# Dolichol-phosphate mannosyltransferase (dpm1) in Schizosaccharomyces pombe

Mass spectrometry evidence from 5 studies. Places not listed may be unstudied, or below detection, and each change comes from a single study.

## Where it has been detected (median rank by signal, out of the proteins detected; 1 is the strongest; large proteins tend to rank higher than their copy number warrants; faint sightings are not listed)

cultured cells; #630 of 1800 (4 studies, 470 to 670)

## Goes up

phosphate-free medium for 8 h vs before starvation, in Schizosaccharomyces pombe whole-cell lysates: 1.5×
phosphate-free medium for 12 h vs before starvation, in Schizosaccharomyces pombe whole-cell lysates: 1.6×
phosphate-free medium for 24 h vs before starvation, in Schizosaccharomyces pombe whole-cell lysates: 2×